Title: Bacteroides thetaiotaomicron Putative nitroreductase (BT_1006)

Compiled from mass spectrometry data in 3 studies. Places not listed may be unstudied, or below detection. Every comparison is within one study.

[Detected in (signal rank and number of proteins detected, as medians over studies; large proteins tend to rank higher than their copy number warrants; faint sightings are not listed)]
cultured cells | no. 1100 of 2000 (2 studies, 970 to 1300)

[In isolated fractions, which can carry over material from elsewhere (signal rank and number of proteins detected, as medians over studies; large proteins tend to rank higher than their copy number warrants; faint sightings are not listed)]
cultured cells, membranes | no. 940 of 3200 (1 study)

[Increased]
BT1221 (G6PDH) deletion vs wild type [whole cells of Bacteroides thetaiotaomicron VPI-5482]: 6.5-fold (n=6)
rokA (glucokinase) deletion vs wild type [whole cells of Bacteroides thetaiotaomicron VPI-5482]: 4.9-fold (n=5)
rokA deletion in ppGpp0 background vs ppGpp0 alone [whole cells of Bacteroides thetaiotaomicron VPI-5482]: 2.6-fold (n=6)

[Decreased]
ppGpp0 in rokA deletion vs rokA deletion alone [whole cells of Bacteroides thetaiotaomicron VPI-5482]: 1.9-fold (n=5)